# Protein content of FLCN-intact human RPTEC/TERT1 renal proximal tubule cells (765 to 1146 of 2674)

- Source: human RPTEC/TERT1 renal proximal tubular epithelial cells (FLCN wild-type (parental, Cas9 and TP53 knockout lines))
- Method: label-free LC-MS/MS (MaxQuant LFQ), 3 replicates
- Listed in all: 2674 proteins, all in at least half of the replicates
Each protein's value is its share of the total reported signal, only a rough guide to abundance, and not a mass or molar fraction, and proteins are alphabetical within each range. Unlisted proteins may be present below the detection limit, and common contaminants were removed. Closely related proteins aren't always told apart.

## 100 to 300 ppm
- Acetyl-CoA acetyltransferase, cytosolic (ACAT2)
- Long-chain-fatty-acid--CoA ligase 4 (ACSL4)
- Adenylosuccinate lyase (ADSL)
- Actin filament-associated protein 1-like 2 (AFAP1L2)
- Alkyldihydroxyacetonephosphate synthase, peroxisomal (AGPS)
- S-adenosylhomocysteine hydrolase-like protein 1 (AHCYL1/AHCYL2)
- Aflatoxin B1 aldehyde reductase member 2 (AKR7A2/AKR7L/AKR7A3)
- CD166 antigen (ALCAM)
- Aldehyde dehydrogenase X, mitochondrial (ALDH1B1)
- Alpha-aminoadipic semialdehyde dehydrogenase (ALDH7A1)
- AP-2 complex subunit mu (AP2M1)
- Adipocyte plasma membrane-associated protein (APMAP)
- Adenine phosphoribosyltransferase (APRT)
- Sarcoplasmic/endoplasmic reticulum calcium ATPase 2 (ATP2A2/ATP2A1/ATP2A3)
- ATP synthase peripheral stalk subunit d, mitochondrial (ATP5PD)
- ATP synthase peripheral stalk subunit F6, mitochondrial (ATP5PF)
- BAG family molecular chaperone regulator 2 (BAG2)
- BAG family molecular chaperone regulator 3 (BAG3)
- Bcl-2-associated transcription factor 1 (BCLAF1)
- Biliverdin reductase A (BLVRA)
- BolA-like protein 2 (BOLA2)
- Transcription factor BTF3 (BTF3)
- eIF5-mimic protein 2 (BZW1)
- Chromobox protein homolog 5 (CBX5)
- Hsp90 co-chaperone Cdc37 (CDC37)
- Protein canopy homolog 2 (CNPY2)
- Coatomer subunit epsilon (COPE)
- Cytochrome c oxidase subunit 4 isoform 1, mitochondrial (COX4I1)
- Cytochrome c oxidase subunit 5B, mitochondrial (COX5B)
- Casein kinase II subunit alpha (CSNK2A1/CSNK2A3)
- Cystatin-B (CSTB)
- Catenin beta-1 (CTNNB1)
- Cathepsin Z (CTSZ)
- NADH-cytochrome b5 reductase 3 (CYB5R3)
- DAZ-associated protein 1 (DAZAP1)
- Probable ATP-dependent RNA helicase DDX46 (DDX46)
- Protein diaphanous homolog 1 (DIAPH1)
- Dihydrolipoyllysine-residue succinyltransferase component of 2-oxoglutarate dehydrogenase complex, mitochondrial (DLST)
- Dipeptidyl peptidase 3 (DPP3)
- Desmoglein-2 (DSG2)
- Dynein light chain 1, cytoplasmic (DYNLL1)
- Dynein light chain 2, cytoplasmic (DYNLL2)
- Dynein light chain roadblock-type 1 (DYNLRB1/DYNLRB2)
- Delta(3,5)-Delta(2,4)-dienoyl-CoA isomerase, mitochondrial (ECH1)
- Enoyl-CoA hydratase, mitochondrial (ECHS1)
- Early endosome antigen 1 (EEA1)
- Histone-lysine N-methyltransferase EHMT1 (EHMT1)
- Eukaryotic translation initiation factor 1 (EIF1/EIF1B)
- Eukaryotic translation initiation factor 2A (EIF2A)
- Eukaryotic translation initiation factor 2 subunit 2 (EIF2S2)
- Eukaryotic translation initiation factor 3 subunit G (EIF3G)
- Eukaryotic translation initiation factor 3 subunit J (EIF3J)
- Eukaryotic translation initiation factor 3 subunit K (EIF3K)
- Eukaryotic translation initiation factor 4E (EIF4E)
- Eukaryotic translation initiation factor 4 gamma 2 (EIF4G2)
- Eukaryotic translation initiation factor 5 (EIF5)
- Elongin-B (ELOB)
- Elongin-C (ELOC)
- Gamma-enolase (ENO2/ENO3)
- Ephrin type-A receptor 2 (EPHA2/EPHA6/EPHA4/…)
- Endoplasmic reticulum resident protein 44 (ERP44)
- Electron transfer flavoprotein subunit alpha, mitochondrial (ETFA)
- Electron transfer flavoprotein subunit beta (ETFB)
- Constitutive coactivator of PPAR-gamma-like protein 1 (FAM120A/FAM120A2P/FAM120C)
- Farnesyl pyrophosphate synthase (FDPS)
- Peptidyl-prolyl cis-trans isomerase FKBP10 (FKBP10)
- Far upstream element-binding protein 3 (FUBP3)
- RNA-binding protein FXR1 (FXR1)
- Ras GTPase-activating protein-binding protein 2 (G3BP2)
- Rab GDP dissociation inhibitor alpha (GDI1)
- Glyoxalase domain-containing protein 4 (GLOD4)
- Glucosamine-6-phosphate deaminase 1 (GNPDA1)
- Glyoxylate reductase/hydroxypyruvate reductase (GRHPR)
- Progranulin (GRN)
- GrpE protein homolog 1, mitochondrial (GRPEL1)
- General transcription factor II-I (GTF2I/GTF2IRD2/GTF2IRD2B)
- Histidine--tRNA ligase, cytoplasmic (HARS1)
- Beta-hexosaminidase subunit beta (HEXB)
- Heterogeneous nuclear ribonucleoprotein H2 (HNRNPH2)
- Hippocalcin-like protein 1 (HPCAL1/HPCA)
- E3 ubiquitin-protein ligase HUWE1 (HUWE1)
- Inhibitor of nuclear factor kappa-B kinase-interacting protein (IKBIP)
- Junction plakoglobin (JUP)
- Importin subunit alpha-3 (KPNA4)
- Kinectin (KTN1/MARF1)
- Plastin-2 (LCP1)
- LIM and senescent cell antigen-like-containing domain protein 1 (LIMS1/LIMS2)
- Protein mago nashi homolog 2 (MAGOHB)
- Mesencephalic astrocyte-derived neurotrophic factor (MANF)
- DNA replication licensing factor MCM5 (MCM5)
- Methionine aminopeptidase 1 (METAP1)
- Myosin phosphatase Rho-interacting protein (MPRIP)
- Unconventional myosin-Ie (MYO1E/MYO1F)
- N-alpha-acetyltransferase 15, NatA auxiliary subunit (NAA15/NAA16)
- Neutral cholesterol ester hydrolase 1 (NCEH1)
- Na(+)/H(+) exchange regulatory cofactor NHE-RF1 (NHERF1)
- Protein Niban 1 (NIBAN1)
- Omega-amidase NIT2 (NIT2)
- Nucleolar protein 56 (NOP56)
- Nucleolar protein 58 (NOP58)
- NPC intracellular cholesterol transporter 2 (NPC2)
- ADP-sugar pyrophosphatase (NUDT5)
- Nuclear pore complex protein Nup93 (NUP93)
- Ornithine aminotransferase, mitochondrial (OAT)
- OCIA domain-containing protein 2 (OCIAD2)
- Prolyl 4-hydroxylase subunit alpha-2 (P4HA2)
- Platelet-activating factor acetylhydrolase IB subunit alpha2 (PAFAH1B2)
- Platelet-activating factor acetylhydrolase IB subunit alpha1 (PAFAH1B3)
- PALM2-AKAP2 fusion protein (PALM2AKAP2)
- Protein mono-ADP-ribosyltransferase PARP4 (PARP4)
- PRKC apoptosis WT1 regulator protein (PAWR)
- Programmed cell death protein 5 (PDCD5)
- PDZ and LIM domain protein 4 (PDLIM4)
- Xaa-Pro dipeptidase (PEPD)
- Prefoldin subunit 2 (PFDN2)
- ATP-dependent 6-phosphofructokinase, liver type (PFKL)
- 6-phosphogluconolactonase (PGLS)
- Phosphatidylinositol transfer protein beta isoform (PITPNB)
- 1-phosphatidylinositol 4,5-bisphosphate phosphodiesterase beta-4 (PLCB4)
- Procollagen-lysine,2-oxoglutarate 5-dioxygenase 1 (PLOD1)
- Protein PML (PML)
- Protein phosphatase 1G (PPM1G)
- Proteasome subunit alpha type-2 (PSMA2)
- Proteasome subunit beta type-5 (PSMB5)
- 26S proteasome non-ATPase regulatory subunit 12 (PSMD12)
- 26S proteasome non-ATPase regulatory subunit 7 (PSMD7)
- 26S proteasome non-ATPase regulatory subunit 8 (PSMD8)
- Proteasome activator complex subunit 3 (PSME3)
- Paxillin (PXN)
- Glycogen phosphorylase, liver form (PYGL)
- Ras-related protein Rab-14 (RAB14)
- Ras-related protein Rab-2A (RAB2A/RAB2B)
- RNA-binding protein Raly (RALY)
- E3 SUMO-protein ligase RanBP2 (RANBP2/RGPD1/RGPD2/…)
- Rap1 GTPase-GDP dissociation stimulator 1 (RAP1GDS1)
- RNA-binding protein 25 (RBM25)
- RNA-binding protein 3 (RBM3)
- RNA-binding protein 8A (RBM8A)
- Replication protein A 70 kDa DNA-binding subunit (RPA1)
- Large ribosomal subunit protein eL34 (RPL34)
- Dolichyl-diphosphooligosaccharide--protein glycosyltransferase subunit 2 (RPN2)
- Small ribosomal subunit protein uS19 (RPS15)
- Ribonucleoside-diphosphate reductase subunit M2 (RRM2/RRM2B)
- SUMO-activating enzyme subunit 1 (SAE1)
- Serine--tRNA ligase, cytoplasmic (SARS1)
- Ribosome maturation protein SBDS (SBDS)
- Sterol carrier protein 2 (SCP2)
- Secernin-1 (SCRN1)
- Protein SEC13 homolog (SEC13)
- Protein transport protein Sec23A (SEC23A)
- Splicing factor 3A subunit 3 (SF3A3)
- Endophilin-A2 (SH3GL1/SH3GL2)
- Mitochondrial adenyl nucleotide antiporter SLC25A24 (SLC25A24)
- Structural maintenance of chromosomes protein 1A (SMC1A)
- Structural maintenance of chromosomes protein 2 (SMC2)
- Structural maintenance of chromosomes protein 3 (SMC3)
- Structural maintenance of chromosomes protein 4 (SMC4)
- Spermine synthase (SMS)
- U5 small nuclear ribonucleoprotein 40 kDa protein (SNRNP40)
- U1 small nuclear ribonucleoprotein C (SNRPC)
- Small nuclear ribonucleoprotein Sm D1 (SNRPD1)
- Sorting nexin-1 (SNX1)
- Sorting nexin-3 (SNX3)
- Sorbitol dehydrogenase (SORD)
- SPATS2-like protein (SPATS2L)
- Spermidine synthase (SRM)
- Signal recognition particle subunit SRP72 (SRP72)
- Serrate RNA effector molecule homolog (SRRT)
- Single-stranded DNA-binding protein, mitochondrial (SSBP1)
- Signal transducer and activator of transcription 3 (STAT3)
- Serine/threonine-protein kinase 24 (STK24)
- TAR DNA-binding protein 43 (TARDBP)
- Transcription elongation factor A protein 1 (TCEA1/TCEA2)
- Protein TFG (TFG)
- Thimet oligopeptidase (THOP1)
- Transmembrane emp24 domain-containing protein 10 (TMED10)
- Transportin-1 (TNPO1)
- Translin (TSN)
- Twinfilin-1 (TWF1)
- Alpha-taxilin (TXLNA)
- Splicing factor U2AF 35 kDa subunit (U2AF1/U2AF1L4)
- SUMO-activating enzyme subunit 2 (UBA2)
- Ubiquitin-like modifier-activating enzyme 6 (UBA6)
- SUMO-conjugating enzyme UBC9 (UBE2I)
- Ubiquitin carboxyl-terminal hydrolase isozyme L3 (UCHL3)
- Vacuolar protein sorting-associated protein 26A (VPS26A)
- 5'-3' exoribonuclease 2 (XRN2)
- Y-box-binding protein 3 (YBX3)

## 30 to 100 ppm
- ATP-binding cassette sub-family F member 2 (ABCF2)
- Putative protein-lysine deacylase ABHD14B (ABHD14B)
- Apoptotic chromatin condensation inducer in the nucleus (ACIN1)
- Acyl-coenzyme A thioesterase 9, mitochondrial (ACOT9)
- Long-chain-fatty-acid--CoA ligase 1 (ACSL1/ACSL6)
- Actin-like protein 6A (ACTL6A/ACTL6B)
- Adenosine kinase (ADK)
- Adenylosuccinate synthetase isozyme 2 (ADSS2)
- Activator of 90 kDa heat shock protein ATPase homolog 1 (AHSA1)
- Apoptosis-inducing factor 1, mitochondrial (AIFM1)
- Aminoacyl tRNA synthase complex-interacting multifunctional protein 2 (AIMP2)
- AH receptor-interacting protein (AIP)
- Adenylate kinase 4, mitochondrial (AK4)
- Aldehyde dehydrogenase, mitochondrial (ALDH2)
- AP-1 complex subunit mu-1 (AP1M1)
- AP-2 complex subunit alpha-2 (AP2A2)
- Apoptosis inhibitor 5 (API5)
- ATPase family AAA domain-containing protein 3A (ATAD3A)
- Sodium/potassium-transporting ATPase subunit beta-1 (ATP1B1)
- ATP synthase F(1) complex subunit gamma, mitochondrial (ATP5F1C)
- ATP synthase peripheral stalk subunit b, mitochondrial (ATP5PB)
- Myc box-dependent-interacting protein 1 (BIN1)
- Flavin reductase (NADPH) (BLVRB)
- Calcium-binding protein 39 (CAB39)
- Caspase-3 (CASP3)
- Caveolae-associated protein 3 (CAVIN3)
- Carbonyl reductase [NADPH] 3 (CBR3)
- CD81 antigen (CD81)
- CD9 antigen (CD9)
- Cell division cycle 5-like protein (CDC5L)
- MICOS complex subunit MIC19 (CHCHD3)
- Clathrin light chain A (CLTA)
- UMP-CMP kinase (CMPK1)
- COP9 signalosome complex subunit 4 (COPS4)
- Coatomer subunit zeta-1 (COPZ1)
- Cytochrome c oxidase subunit 5A, mitochondrial (COX5A)
- Cytochrome c oxidase subunit 6B1 (COX6B1)
- Copine-1 (CPNE1)
- Oxygen-dependent coproporphyrinogen-III oxidase, mitochondrial (CPOX)
- Cleavage and polyadenylation specificity factor subunit 6 (CPSF6)
- Adapter molecule crk (CRK)
- Cartilage-associated protein (CRTAP)
- Casein kinase II subunit beta (CSNK2B)
- C-terminal-binding protein 2 (CTBP2)
- Cytoplasmic FMR1-interacting protein 1 (CYFIP1)
- dCTP pyrophosphatase 1 (DCTPP1)
- N(G),N(G)-dimethylarginine dimethylaminohydrolase 1 (DDAH1)
- Dolichyl-diphosphooligosaccharide--protein glycosyltransferase 48 kDa subunit (DDOST)
- ATP-dependent RNA helicase DDX19A (DDX19A/DDX19B/DDX25)
- ATP-dependent RNA helicase DDX42 (DDX42)
- Density-regulated protein (DENR)
- Dihydrolipoyllysine-residue acetyltransferase component of pyruvate dehydrogenase complex, mitochondrial (DLAT)
- Disks large homolog 1 (DLG1/DLG2)
- DnaJ homolog subfamily B member 11 (DNAJB11)
- Thymidylate kinase (DTYMK)
- Dual specificity protein phosphatase 3 (DUSP3)
- Cytoplasmic dynein 1 light intermediate chain 1 (DYNC1LI1)
- Proteasome adapter and scaffold protein ECM29 (ECPAS)
- Endothelial differentiation-related factor 1 (EDF1)
- EH domain-containing protein 2 (EHD2)
- Eukaryotic translation initiation factor 1A, X-chromosomal (EIF1AX/EIF1AY)
- Interferon-induced, double-stranded RNA-activated protein kinase (EIF2AK2)
- Eukaryotic translation initiation factor 3 subunit H (EIF3H)
- Eukaryotic translation initiation factor 3 subunit M (EIF3M)
- Eukaryotic initiation factor 4A-II (EIF4A2)
- Endoplasmic reticulum aminopeptidase 1 (ERAP1)
- Filamin-binding LIM protein 1 (FBLIM1)
- Fermitin family homolog 2 (FERMT2)
- Peptidyl-prolyl cis-trans isomerase FKBP5 (FKBP5)
- UDP-glucose 4-epimerase (GALE)
- 1,4-alpha-glucan-branching enzyme (GBE1)
- ATPase GET3 (GET3)
- Guanine nucleotide-binding protein G(i) subunit alpha-3 (GNAI3/GNAO1/GNAT1/…)
- Guanine nucleotide-binding protein G(s) subunit alpha isoforms short (GNAS/GNAL)
- Phospholipid hydroperoxide glutathione peroxidase GPX4 (GPX4)
- Glutathione synthetase (GSS)
- Glutathione S-transferase kappa 1 (GSTK1)
- Histone H1.1 (H1-1)
- HLA class I histocompatibility antigen, C alpha chain (HLA-C/HLA-F)
- Heat shock 70 kDa protein 4L (HSPA4L)
- Serine protease HTRA1 (HTRA1)
- Isoleucine--tRNA ligase, mitochondrial (IARS2)
- Insulin-degrading enzyme (IDE)
- Scaffold protein ILK (ILK)
- Importin-9 (IPO9)
- Lysosome-associated membrane glycoprotein 1 (LAMP1)
- Protein ERGIC-53 (LMAN1)
- Lon protease homolog, mitochondrial (LONP1)
- Leucine-rich repeat-containing protein 47 (LRRC47)
- Dual specificity mitogen-activated protein kinase kinase 2 (MAP2K2)
- Methionine adenosyltransferase 2 subunit beta (MAT2B)
- Large ribosomal subunit protein bL12m (MRPL12)
- Mitochondrial carrier homolog 2 (MTCH2)
- Myosin light chain kinase, smooth muscle (MYLK)
- NEDD8-activating enzyme E1 regulatory subunit (NAE1)
- NAD(P)H-hydrate epimerase (NAXE)
- Nuclear cap-binding protein subunit 1 (NCBP1)
- Nck-associated protein 1 (NCKAP1)
- Protein NDRG1 (NDRG1)
- Nuclear factor NF-kappa-B p100 subunit (NFKB2)
- NAD(P) transhydrogenase, mitochondrial (NNT)
- RNA cytosine C(5)-methyltransferase NSUN2 (NSUN2)
- Diphosphoinositol polyphosphate phosphohydrolase 2 (NUDT4/NUDT11/NUDT10)
- Nuclear pore complex protein Nup155 (NUP155)
- 2-oxoglutarate dehydrogenase complex component E1 (OGDH/OGDHL)
- Palladin (PALLD/MYPN)
- Alpha-parvin (PARVA/PARVB)
- Protein-L-isoaspartate(D-aspartate) O-methyltransferase (PCMT1)
- PEST proteolytic signal-containing nuclear protein (PCNP)
- 28 kDa heat- and acid-stable phosphoprotein (PDAP1)
- Programmed cell death protein 6 (PDCD6)
- Pyruvate dehydrogenase E1 component subunit alpha, somatic form, mitochondrial (PDHA1/PDHA2)
- Prefoldin subunit 5 (PFDN5)
- Prefoldin subunit 6 (PFDN6)
- Phosphopentomutase (PGM2)
- Phosphoacetylglucosamine mutase (PGM3)
- Peptidyl-prolyl cis-trans isomerase NIMA-interacting 1 (PIN1/PIN1P1)
- Presequence protease, mitochondrial (PITRM1)
- Urokinase-type plasminogen activator (PLAU)
- Procollagen-lysine,2-oxoglutarate 5-dioxygenase 2 (PLOD2)
- Multifunctional procollagen lysine hydroxylase and glycosyltransferase LH3 (PLOD3)
- Plastin-1 (PLS1)
- Inorganic pyrophosphatase 2, mitochondrial (PPA2)
- Peptidyl-prolyl cis-trans isomerase F, mitochondrial (PPIF)
- Peptidyl-prolyl cis-trans isomerase-like 1 (PPIL1)
- Serine/threonine-protein phosphatase PP1-beta catalytic subunit (PPP1CB)
- Protein phosphatase 1 regulatory subunit 14B (PPP1R14B/LIMK2)
- cAMP-dependent protein kinase type I-alpha regulatory subunit (PRKAR1A)
- cAMP-dependent protein kinase type II-alpha regulatory subunit (PRKAR2A/PRKAR2B)
- Protein arginine N-methyltransferase 5 (PRMT5)
- Protein PRRC2C (PRRC2C)
- Proteasome subunit beta type-6 (PSMB6)
- Proteasome subunit beta type-7 (PSMB7)
- 26S proteasome non-ATPase regulatory subunit 10 (PSMD10)
- 26S proteasome non-ATPase regulatory subunit 5 (PSMD5)
- Paraspeckle component 1 (PSPC1)
- Prostaglandin reductase 1 (PTGR1)
- Dihydropteridine reductase (QDPR)
- Ran-binding protein 3 (RANBP3)
- RNA-binding protein 39 (RBM39/RBM23)
- RNA-binding protein 4 (RBM4)
- Radixin (RDX)
- ATP-dependent DNA helicase Q1 (RECQL)
- Oligoribonuclease, mitochondrial (REXO2)
- Ribosomal protein eL42-like (RPL36AL/RPL36A)
- Ribonucleoside-diphosphate reductase large subunit (RRM1)
- Ras suppressor protein 1 (RSU1)
- Small COPII coat GTPase SAR1A (SAR1A)
- Syntenin-1 (SDCBP)
- Protein transport protein Sec24C (SEC24C)
- Septin-10 (SEPTIN10)
- Leukocyte elastase inhibitor (SERPINB1)
- Plasminogen activator inhibitor 1 (SERPINE1)
- Splicing factor 1 (SF1)
- Small glutamine-rich tetratricopeptide repeat-containing protein alpha (SGTA)
- Adapter SH3BGRL (SH3BGRL)
- Shootin-1 (SHTN1)
- S-phase kinase-associated protein 1 (SKP1)
- Electrogenic aspartate/glutamate antiporter SLC25A13, mitochondrial (SLC25A13)
- SAFB-like transcription modulator (SLTM)
- SWI/SNF complex subunit SMARCC1 (SMARCC1)
- WD40 repeat-containing protein SMU1 (SMU1)
- U2 small nuclear ribonucleoprotein A' (SNRPA1)
- Sorting nexin-6 (SNX6/SNX32)
- C-Jun-amino-terminal kinase-interacting protein 4 (SPAG9/MAPK8IP3)
- Spartin (SPART)
- Signal recognition particle 14 kDa protein (SRP14)
- Serine/arginine-rich splicing factor 9 (SRSF9)
- Double-stranded RNA-binding protein Staufen homolog 1 (STAU1)
- Succinate--CoA ligase [GDP-forming] subunit beta, mitochondrial (SUCLG2)
- Small ubiquitin-related modifier 1 (SUMO1)
- Small ubiquitin-related modifier 3 (SUMO3/SUMO4)
- Tubulin-folding cofactor B (TBCB)
- Transforming growth factor beta-1-induced transcript 1 protein (TGFB1I1)
- Nucleolysin TIAR (TIAL1)
- DNA topoisomerase 1 (TOP1)
- Tumor protein D52 (TPD52)
- Tripeptidyl-peptidase 1 (TPP1)
- Transformer-2 protein homolog beta (TRA2B)
- Thyroid receptor-interacting protein 6 (TRIP6)
- Multifunctional methyltransferase subunit TRM112-like protein (TRMT112)
- Thioredoxin domain-containing protein 12 (TXNDC12)
- Ubiquilin-2 (UBQLN2)
- E3 ubiquitin-protein ligase UBR4 (UBR4)
- UDP-glucose:glycoprotein glucosyltransferase 1 (UGGT1/UGGT2)
- Cytochrome b-c1 complex subunit 7 (UQCRB)
- Ubiquitin carboxyl-terminal hydrolase 10 (USP10)
- Utrophin (UTRN/DMD)
- Vesicle-associated membrane protein 3 (VAMP3/VAMP2)
- Xaa-Pro aminopeptidase 1 (XPNPEP1)
- Transcriptional coactivator YAP1 (YAP1)
- YTH domain-containing family protein 2 (YTHDF2)
- BUB3-interacting and GLEBS motif-containing protein ZNF207 (ZNF207)
- DBIRD complex subunit ZNF326 (ZNF326)